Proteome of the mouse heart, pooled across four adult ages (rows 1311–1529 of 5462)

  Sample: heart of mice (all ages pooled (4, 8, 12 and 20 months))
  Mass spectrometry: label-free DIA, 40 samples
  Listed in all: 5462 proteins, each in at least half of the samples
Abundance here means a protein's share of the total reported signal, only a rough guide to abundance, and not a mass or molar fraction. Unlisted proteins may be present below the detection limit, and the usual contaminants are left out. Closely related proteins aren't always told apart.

Symbol	Accession	Protein	Abundance (ppm)	Seen in
Cr1l	Q64735	Complement component receptor 1-like protein	38	40/40
Lman2	Q9DBH5	Vesicular integral-membrane protein VIP36	38	40/40
Gpsm1	Q6IR34	G-protein-signaling modulator 1	38	40/40
Prkaa2	Q8BRK8	5'-AMP-activated protein kinase catalytic subunit alpha-2	38	40/40
Mecr	Q9DCS3	Enoyl-[acyl-carrier-protein] reductase, mitochondrial	38	40/40
Ephx1	Q9D379	Epoxide hydrolase 1	38	40/40
Mrpl58	Q8R035	Large ribosomal subunit protein mL62	38	40/40
Ighg3	A0A075B5P5	Immunoglobulin heavy constant gamma 3	38	40/40
Dctn1	O08788	Dynactin subunit 1	38	40/40
Mipep	A6H611	Mitochondrial intermediate peptidase	38	40/40
Xirp1	O70373	Xin actin-binding repeat-containing protein 1	38	40/40
Mrpl17	Q9D8P4	Large ribosomal subunit protein bL17m	38	40/40
Bcs1l	Q9CZP5	Mitochondrial chaperone BCS1	38	40/40
Gars1	Q9CZD3	Glycine--tRNA ligase	38	40/40
Pfdn1	Q9CWM4	Prefoldin subunit 1	38	40/40
Ppid	Q9CR16	Peptidyl-prolyl cis-trans isomerase D	38	40/40
Tmed10	Q9D1D4	Transmembrane emp24 domain-containing protein 10	37	40/40
Tmed4	Q8R1V4	Transmembrane emp24 domain-containing protein 4	37	40/40
Ppp1r7	Q3UM45	Protein phosphatase 1 regulatory subunit 7	37	40/40
Eif3a	P23116	Eukaryotic translation initiation factor 3 subunit A	37	40/40
Cd200	O54901	OX-2 membrane glycoprotein	37	40/40
Rbbp7	Q60973	Histone-binding protein RBBP7	37	40/40
Synpo2	Q91YE8	Synaptopodin-2	37	40/40
Mat2a	Q3THS6	S-adenosylmethionine synthase isoform type-2	37	40/40
Ap2a2	P17427	AP-2 complex subunit alpha-2	37	40/40
Fxr1	Q61584	RNA-binding protein FXR1	37	40/40
Tha1	Q6XPS7	L-threonine aldolase	37	40/40
Atxn10	P28658	Ataxin-10	37	40/40
Rab18	P35293	Ras-related protein Rab-18	37	40/40
Aldob	Q91Y97	Fructose-bisphosphate aldolase B	37	40/40
Clip1	Q922J3	CAP-Gly domain-containing linker protein 1	37	40/40
Chchd4	Q8VEA4	Mitochondrial intermembrane space import and assembly protein 40	37	40/40
Cryz	P47199	Quinone oxidoreductase	37	40/40
Mat2b	Q99LB6	Methionine adenosyltransferase 2 subunit beta	37	40/40
Rbpms	Q9WVB0	RNA-binding protein with multiple splicing	37	40/40
Sco1	Q5SUC9	Protein SCO1 homolog, mitochondrial	37	40/40
Apmap	Q9D7N9	Adipocyte plasma membrane-associated protein	37	40/40
Mix23	Q8R3Q6	Protein MIX23	36	40/40
Mtfr1l	Q9CWE0	Mitochondrial fission regulator 1-like	36	40/40
Dynlt3	P56387	Dynein light chain Tctex-type 3	36	40/40
Nid2	O88322	Nidogen-2	36	40/40
Usp14	Q9JMA1	Ubiquitin carboxyl-terminal hydrolase 14	36	40/40
Gfer	P56213	FAD-linked sulfhydryl oxidase ALR	36	40/40
Serhl	Q9EPB5	Serine hydrolase-like protein	36	40/40
Cltb	Q6IRU5	Clathrin light chain B	36	40/40
Snrpd3	P62320	Small nuclear ribonucleoprotein Sm D3	36	40/40
Copb2	O55029	Coatomer subunit beta'	36	40/40
Rras	P10833	Ras-related protein R-Ras	36	40/40
Sgta	Q8BJU0	Small glutamine-rich tetratricopeptide repeat-containing protein alpha	36	40/40
Uqcc1	Q9CWU6	Ubiquinol-cytochrome c reductase complex assembly factor 1	36	40/40
Ptms	Q9D0J8	Parathymosin	36	40/40
Marcks	P26645	Myristoylated alanine-rich C-kinase substrate	36	40/40
Aamdc	Q8R0P4	Mth938 domain-containing protein	36	40/40
Cobll1	Q3UMF0	Cordon-bleu protein-like 1	36	40/40
Pptc7	Q6NVE9	Protein phosphatase PTC7 homolog	36	40/40
Ubqln1	Q8R317	Ubiquilin-1	36	40/40
Csnk2a1	Q60737	Casein kinase II subunit alpha	36	40/40
Arpc1b	Q9WV32	Actin-related protein 2/3 complex subunit 1B	36	40/40
Acot9	Q9R0X4	Acyl-coenzyme A thioesterase 9, mitochondrial	36	40/40
Cebpzos	Q8BTE5	Protein CEBPZOS	36	40/40
Khsrp	Q3U0V1	Far upstream element-binding protein 2	36	40/40
Flot1	O08917	Flotillin-1	35	40/40
Rpl36a	P83882	Large ribosomal subunit protein eL42	35	40/40
Trdn	E9Q9K5	Triadin	35	40/40
Cd9	P40240	CD9 antigen	35	40/40
Vtn	P29788	Vitronectin	35	40/40
Rars1	Q9D0I9	Arginine--tRNA ligase, cytoplasmic	35	40/40
Cdc37	Q61081	Hsp90 co-chaperone Cdc37	35	40/40
Hnrnpl	Q8R081	Heterogeneous nuclear ribonucleoprotein L	35	40/40
Dhrs7c	Q8CHS7	Dehydrogenase/reductase SDR family member 7C	35	40/40
Rps24	P62849	Small ribosomal subunit protein eS24	35	40/40
Herc4	Q6PAV2	Probable E3 ubiquitin-protein ligase HERC4	35	40/40
Cygb	Q9CX80	Cytoglobin	35	40/40
Ryr3	A2AGL3	Ryanodine receptor 3	35	35/40
Cd300lg	Q1ERP8	CMRF35-like molecule 9	35	40/40
Mtpn	P62774	Myotrophin	35	40/40
Msrb3	Q8BU85	Methionine-R-sulfoxide reductase B3, mitochondrial	35	40/40
RTRAF	Q9CQE8	RNA transcription, translation and transport factor protein	35	40/40
Psmd9	Q9CR00	26S proteasome non-ATPase regulatory subunit 9	35	40/40
Itih1	Q61702	Inter-alpha-trypsin inhibitor heavy chain H1	35	40/40
Rab5a	Q9CQD1	Ras-related protein Rab-5A	35	40/40
Ewsr1	Q61545	RNA-binding protein EWS	35	40/40
Cpq	Q9WVJ3	Carboxypeptidase Q	35	40/40
Sec61b	Q9CQS8	Protein transport protein Sec61 subunit beta	35	40/40
Ambp	Q07456	Protein AMBP	35	40/40
Sars1	P26638	Serine--tRNA ligase, cytoplasmic	35	40/40
Cttn	Q60598	Src substrate cortactin	35	40/40
Mob4	Q6PEB6	MOB-like protein phocein	35	40/40
Slc44a2	Q8BY89	Choline transporter-like protein 2	35	40/40
Pnpt1	Q8K1R3	Polyribonucleotide nucleotidyltransferase 1, mitochondrial	35	40/40
Fubp1	Q91WJ8	Far upstream element-binding protein 1	35	40/40
Psmd7	P26516	26S proteasome non-ATPase regulatory subunit 7	35	40/40
Cct6a	P80317	T-complex protein 1 subunit zeta	35	40/40
Ndufv3	Q3U422	Complex I-9kD	34	40/40
Cap1	P40124	Adenylyl cyclase-associated protein 1	34	40/40
Cds2	Q99L43	Phosphatidate cytidylyltransferase 2	34	40/40
Pdcd6ip	Q9WU78	Programmed cell death 6-interacting protein	34	40/40
Dtna	Q9D2N4	Dystrobrevin alpha	34	40/40
Tmed9	Q99KF1	Transmembrane emp24 domain-containing protein 9	34	40/40
Rpn1	Q91YQ5	Dolichyl-diphosphooligosaccharide--protein glycosyltransferase subunit 1	34	40/40
Rala	P63321	Ras-related protein Ral-A	34	40/40
Hmox2	O70252	Heme oxygenase 2	34	40/40
Rap1b	Q99JI6	Ras-related protein Rap-1b	34	40/40
Glul	P15105	Glutamine synthetase	34	40/40
Cast	P51125	Calpastatin	34	40/40
Maip1	Q8BHE8	m-AAA protease-interacting protein 1, mitochondrial	34	40/40
Wars1	P32921	Tryptophan--tRNA ligase, cytoplasmic	34	40/40
Bola1	Q9D8S9	BolA-like protein 1	34	40/40
Isyna1	Q9JHU9	Inositol-3-phosphate synthase 1	34	40/40
Slc4a1	P04919	Band 3 anion transport protein	34	40/40
Htatip2	Q9Z2G9	Protein HTATIP2	34	40/40
Ktn1	Q61595	Kinectin	34	40/40
Csrp1	P97315	Cysteine and glycine-rich protein 1	34	40/40
Krt19	P19001	Keratin, type I cytoskeletal 19	34	40/40
Tubb1	A2AQ07	Tubulin beta-1 chain	34	40/40
Rpl23a	P62751	Large ribosomal subunit protein uL23	33	40/40
Ca4	Q64444	Carbonic anhydrase 4	33	40/40
Eif4g1	Q6NZJ6	Eukaryotic translation initiation factor 4 gamma 1	33	40/40
Cd151	O35566	CD151 antigen	33	40/40
Lamtor5	Q9D1L9	Ragulator complex protein LAMTOR5	33	40/40
Ciapin1	Q8WTY4	Anamorsin	33	40/40
Psmd12	Q9D8W5	26S proteasome non-ATPase regulatory subunit 12	33	40/40
Mrps23	Q8VE22	Small ribosomal subunit protein mS23	33	40/40
Tbcb	Q9D1E6	Tubulin-folding cofactor B	33	40/40
Mrps34	Q9JIK9	Small ribosomal subunit protein mS34	33	40/40
Rps15	P62843	Small ribosomal subunit protein uS19	33	40/40
F13a1	Q8BH61	Coagulation factor XIII A chain	33	40/40
Strap	Q9Z1Z2	Serine-threonine kinase receptor-associated protein	33	40/40
Eng	Q63961	Endoglin	33	40/40
Timmdc1	Q8BUY5	Complex I assembly factor TIMMDC1, mitochondrial	33	40/40
Ranbp1	P34022	Ran-specific GTPase-activating protein	33	40/40
Spryd4	Q91WK1	SPRY domain-containing protein 4	33	40/40
Grb2	Q60631	Growth factor receptor-bound protein 2	33	40/40
Mtdh	Q80WJ7	Protein LYRIC	33	40/40
Msi2	Q920Q6	RNA-binding protein Musashi homolog 2	33	40/40
Psmd4	O35226	26S proteasome non-ATPase regulatory subunit 4	33	40/40
Mtres1	Q9CQF4	Mitochondrial transcription rescue factor 1	33	40/40
Mrpl28	Q9D1B9	Large ribosomal subunit protein bL28m	33	40/40
Echdc1	Q9D9V3	Ethylmalonyl-CoA decarboxylase	33	40/40
Timm22	Q9CQ85	Mitochondrial import inner membrane translocase subunit Tim22	32	40/40
Mrpl39	Q9JKF7	Large ribosomal subunit protein mL39	32	40/40
Nudt6	Q8CH40	Nucleoside diphosphate-linked moiety X motif 6	32	40/40
Pdia4	P08003	Protein disulfide-isomerase A4	32	40/40
Xpnpep1	Q6P1B1	Xaa-Pro aminopeptidase 1	32	40/40
Cbx5	Q61686	Chromobox protein homolog 5	32	40/40
Mrpl49	Q9CQ40	Large ribosomal subunit protein mL49	32	40/40
Ufd1	P70362	Ubiquitin recognition factor in ER-associated degradation protein 1	32	40/40
Itpa	Q9D892	Inosine triphosphate pyrophosphatase	32	40/40
Ahsa1	Q8BK64	Activator of 90 kDa heat shock protein ATPase homolog 1	32	40/40
Mrpl37	Q921S7	Large ribosomal subunit protein mL37	32	40/40
Bpgm	P15327	Bisphosphoglycerate mutase	32	40/40
Hspa12b	Q9CZJ2	Heat shock 70 kDa protein 12B	32	40/40
Ptrh2	Q8R2Y8	Peptidyl-tRNA hydrolase 2, mitochondrial	32	40/40
Ddx1	Q91VR5	ATP-dependent RNA helicase DDX1	32	40/40
Cd93	O89103	Complement component C1q receptor	32	40/40
Abcc9	P70170	ATP-binding cassette sub-family C member 9	32	40/40
Ppp1ca	P62137	Serine/threonine-protein phosphatase PP1-alpha catalytic subunit	32	40/40
Nras	P08556	GTPase NRas	32	40/40
Hp1bp3	Q3TEA8	Heterochromatin protein 1-binding protein 3	32	40/40
Cfh	P06909	Complement factor H	32	40/40
Nme3	Q9WV85	Nucleoside diphosphate kinase 3	32	40/40
Nmnat3	Q99JR6	Nicotinamide/nicotinic acid mononucleotide adenylyltransferase 3	31	40/40
Sun2	Q8BJS4	SUN domain-containing protein 2	31	40/40
Tmx1	Q8VBT0	Thioredoxin-related transmembrane protein 1	31	40/40
Rpl3l	E9PWZ3	Large ribosomal subunit protein uL3-like	31	40/40
Rnf114	Q9ET26	E3 ubiquitin-protein ligase RNF114	31	40/40
Coro6	Q920M5	Coronin-6	31	40/40
Fnbp1l	Q8K012	Formin-binding protein 1-like	31	40/40
Rpl39	P62892	Large ribosomal subunit protein eL39	31	40/40
Rps23	P62267	Small ribosomal subunit protein uS12	31	40/40
Eif4b	Q8BGD9	Eukaryotic translation initiation factor 4B	31	40/40
Qki	Q9QYS9	KH domain-containing RNA-binding protein QKI	31	40/40
Entpd2	O55026	Ectonucleoside triphosphate diphosphohydrolase 2	31	40/40
Rida	P52760	2-iminobutanoate/2-iminopropanoate deaminase	31	40/40
Rer1	Q9CQU3	Protein RER1	31	40/40
Fem1al/Fem1aa	Q8C0T1	Protein fem-1 homolog A-like	31	37/40
Hscb	Q8K3A0	Iron-sulfur cluster co-chaperone protein HscB	31	40/40
Dysf	Q9ESD7	Dysferlin	31	40/40
Ddost	O54734	Dolichyl-diphosphooligosaccharide--protein glycosyltransferase 48 kDa subunit	31	40/40
Chmp4b	Q9D8B3	Charged multivesicular body protein 4b	31	40/40
Habp2	Q8K0D2	Factor VII-activating protease	31	40/40
Hdhd5	Q91WM2	Haloacid dehalogenase-like hydrolase domain-containing 5	31	40/40
Wfs1	P56695	Wolframin	31	40/40
Mterf2	Q8BKY8	Transcription termination factor 2, mitochondrial	31	40/40
Ptpa	P58389	Serine/threonine-protein phosphatase 2A activator	31	40/40
Dync1li1	Q8R1Q8	Cytoplasmic dynein 1 light intermediate chain 1	31	40/40
Aldh1b1	Q9CZS1	Aldehyde dehydrogenase X, mitochondrial	31	40/40
Hprt1	P00493	Hypoxanthine-guanine phosphoribosyltransferase	31	40/40
Agrn	A2ASQ1	Agrin	31	40/40
Metap2	O08663	Methionine aminopeptidase 2	31	40/40
Cops2	P61202	COP9 signalosome complex subunit 2	31	40/40
Tm9sf2	P58021	Transmembrane 9 superfamily member 2	31	40/40
Crkl	P47941	Crk-like protein	30	40/40
Abce1	P61222	ATP-binding cassette sub-family E member 1	30	40/40
Tars2	Q3UQ84	Threonine--tRNA ligase, mitochondrial	30	40/40
Dpysl3	Q62188	Dihydropyrimidinase-related protein 3	30	40/40
Tsr1	Q5SWD9	Pre-rRNA-processing protein TSR1 homolog	30	40/40
Ppl	Q9R269	Periplakin	30	40/40
Casp6	O08738	Caspase-6	30	40/40
Copb1	Q9JIF7	Coatomer subunit beta	30	40/40
Atp6v1e1	P50518	V-type proton ATPase subunit E 1	30	40/40
Ssr1	Q9CY50	Translocon-associated protein subunit alpha	30	40/40
Ykt6	Q9CQW1	Synaptobrevin homolog YKT6	30	40/40
Ptcd3	Q14C51	Small ribosomal subunit protein mS39	30	40/40
Ppme1	Q8BVQ5	Protein phosphatase methylesterase 1	30	40/40
Sdhaf2	Q8C6I2	Succinate dehydrogenase assembly factor 2, mitochondrial	30	40/40
Nono	Q99K48	Non-POU domain-containing octamer-binding protein	30	40/40
Hnrnpr	Q8VHM5	Heterogeneous nuclear ribonucleoprotein R	30	40/40
Tfg	Q9Z1A1	TFG protein	30	40/40
Stard8	Q8K031	StAR-related lipid transfer protein 8	30	34/40
Rab21	P35282	Ras-related protein Rab-21	30	40/40
Supv3l1	Q80YD1	ATP-dependent RNA helicase SUPV3L1, mitochondrial	30	40/40
Mcts1	Q9DB27	Malignant T-cell-amplified sequence 1	30	40/40
Cd47	Q61735	Leukocyte surface antigen CD47	30	40/40
Ogn	Q62000	Mimecan	30	40/40
Cd59a	O55186	CD59A glycoprotein	30	40/40
Txndc12	Q9CQU0	Thioredoxin domain-containing protein 12	30	40/40
Ca3	P16015	Carbonic anhydrase 3	30	40/40
Spta1	P08032	Spectrin alpha chain, erythrocytic 1	30	40/40